rplN, Large ribosomal subunit protein uL14 in Escherichia coli [P0ADY3]

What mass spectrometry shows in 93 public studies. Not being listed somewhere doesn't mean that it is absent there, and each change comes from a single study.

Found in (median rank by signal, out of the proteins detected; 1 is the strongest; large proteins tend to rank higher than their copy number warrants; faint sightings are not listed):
cultured cells (Escherichia coli with Escherichia phage hildybeyeler): no. 45 of 2400 (1 study)
cultured cells (Escherichia coli with Escherichia virus T7): no. 58 of 2700 (1 study)
biofilm: no. 82 of 2100 (2 studies, 34 to 130)
cultured cells (Escherichia coli with Eggerthella lenta): no. 80 of 1300 (1 study)
cultured cells: no. 130 of 1600 (72 studies, middle half 82 to 200)
adhered cells: no. 150 of 1000 (1 study)
cultured cells (Escherichia coli with Piromyces finnis): no. 200 of 1600 (1 study)
SNU-C5 cells (Homo sapiens with Escherichia coli): no. 3700 of 9100 (1 study)

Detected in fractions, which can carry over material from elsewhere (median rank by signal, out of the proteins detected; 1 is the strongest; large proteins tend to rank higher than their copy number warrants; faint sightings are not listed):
cultured cells, 50S ribosomal particles: no. 14 of 860 (1 study)
cultured cells, soluble fraction: no. 28 of 2100 (1 study)
cultured cells, 50S ribosomal subunits: no. 20 of 560 (1 study)
cultured cells, Tris/SDS-soluble fraction: no. 27 of 650 (1 study)
cultured cells, biomineralized gold nanoparticles: no. 22 of 230 (1 study)
cultured cells, ribosomes: no. 34 of 460 (2 studies, 24 to 44)
cultured cells, soluble high molecular weight fraction: no. 74 of 1800 (1 study)
cultured cells, 40S particles: no. 76 of 1000 (1 study)
cultured cells, insoluble fraction: no. 98 of 1500 (4 studies, 29 to 150)
cultured cells, inclusion bodies: no. 120 of 1100 (1 study)
colony biofilm, outer membrane and extracellular matrix: no. 88 of 610 (1 study)
cultured cells, extracellular vesicles: no. 92 of 660 (2 studies, 78 to 110)
cultured cells, OOPS interphase: no. 120 of 1100 (1 study)
cultured cells, membranes: no. 180 of 1600 (2 studies, 62 to 300)
cultured cells, membrane vesicles, gradient fraction 10: no. 160 of 1100 (1 study)
cultured cells, membrane vesicles, gradient fraction 11: no. 220 of 1900 (1 study)
cultured cells, membrane vesicles, gradient fraction 8: no. 240 of 2000 (1 study)
cultured cells, membrane vesicles: no. 210 of 1500 (1 study)
cultured cells, Tris-soluble fraction: no. 160 of 830 (1 study)
cultured cells, membrane vesicles, gradient fraction 7: no. 270 of 2000 (1 study)
cultured cells, Tris/Triton X-100-soluble fraction: no. 180 of 820 (1 study)
cultured cells, membrane vesicles, gradient fraction 6: no. 290 of 2000 (1 study)
cultured cells, membrane vesicles, gradient fraction 5: no. 330 of 2000 (1 study)
cultured cells, membrane vesicles, gradient fraction 4: no. 370 of 2000 (1 study)
cultured cells, membrane vesicles, gradient fraction 3: no. 360 of 1600 (1 study)

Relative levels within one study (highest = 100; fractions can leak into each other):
fractions of cultured cells: Tris/SDS-soluble fraction 100, Tris/Triton X-100-soluble fraction 21, Tris-soluble fraction 13

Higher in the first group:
periplasmic hGH production (OmpA signal peptide) vs empty vector, in Escherichia coli W3110 Δrha cells carrying a rhamnose-inducible expression vector, grown in LB: 2.2-fold (n=3)
45 min outgrowth vs stationary phase (0 min), in Escherichia coli K-12 cells growing in LB: 2-fold (n=2)
90 min outgrowth vs stationary phase (0 min), in Escherichia coli K-12 cells growing in LB: 4.2-fold (n=2)
corramycin (0.125x MIC) vs DMSO, in Escherichia coli ATCC 25922 cells grown in LB to early stationary phase: 1.5-fold (n=4)
glucose plus casamino acids vs glucose only, strain LY177, in Escherichia coli cells grown in M9 minimal medium: 1.7-fold (n=3)
lyophilized vs flash-frozen cell pellets before bead-beating, in cultured Escherichia coli K-12 MG1655 cells grown in LB broth: 3.1-fold (n=5)
EPEC-0 infection (2 h) vs uninfected, in human SNU-C5 colorectal cancer cells: 9.8-fold (n=2)
EPEC-1 infection (2 h) vs uninfected, in human SNU-C5 colorectal cancer cells: 51-fold (n=2)
EPEC-2 infection (2 h) vs uninfected, in human SNU-C5 colorectal cancer cells: 42-fold (n=2)
EPEC-1 TirAA infection (2 h) vs uninfected, in human SNU-C5 colorectal cancer cells: 62-fold (n=2)

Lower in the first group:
40S particles vs 50S particles, both in rneΔMTS strain, in 40S particles from sucrose gradients of Escherichia coli K-12 cells vs 50S ribosomal particles from sucrose gradients of Escherichia coli K-12 cells: 17-fold (n=4)
early stationary phase vs exponential phase, in Escherichia coli K-12 DH5α cells grown in M9LB medium: 1.4-fold (n=3)
5x rnpA49 amplification vs rnpA49 parent, both at 30 C, in Escherichia coli K-12 MG1655 cultures: 1.4-fold (n=2)
5x rnpA49 amplification vs rnpA49 parent, both at 40 C, in Escherichia coli K-12 MG1655 cultures: 1.6-fold (n=2)
K4M* strain vs K4e parental strain, in engineered formatotrophic Escherichia coli K4 strains: 2-fold (n=3)
evolved K4Me1 vs K4e parental strain, in engineered formatotrophic Escherichia coli K4 strains: 1.7-fold (n=3)
evolved K4Me2 vs K4e parental strain, in engineered formatotrophic Escherichia coli K4 strains: 2.2-fold (n=3)
strain LY177 vs strain BW25113, both in glucose, in Escherichia coli cells grown in M9 minimal medium: 2-fold (n=3)
Resc4 expression vs natural metC expression, in soluble fraction of E. coli delta metC cells grown in minimal medium to stationary phase: 1.5-fold (n=3)

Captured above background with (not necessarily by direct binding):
SecY-SPA pull-down vs control pull-down, in anti-FLAG pull-downs of peptidisc-reconstituted membrane proteome from Escherichia coli K-12 cells: 13-fold (n=3)
Resc4 pull-down vs column without bait, in soluble lysate of Escherichia coli on Ni-NTA columns: 3.2-fold (n=2)
HRP-coated E. coli phagosome labeling vs unlabeled E. coli control, in phagosome lumen proximity-labeling pull-downs from immortalized mouse bone marrow-derived macrophages: quantified only in HRP E. coli (n=3)

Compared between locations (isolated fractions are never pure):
Tris/Triton X-100-soluble fraction vs Tris-soluble fraction, in Escherichia coli K-12 MG1655 cells grown in LB to early stationary phase: 2.4-fold higher (n=3)
Tris/SDS-soluble fraction vs Tris-soluble fraction, in Escherichia coli K-12 MG1655 cells grown in LB to early stationary phase: 7-fold higher (n=3)
outer membrane vesicles vs parent whole bacteria, in Escherichia coli cultured cells: 5.2-fold higher (n=3)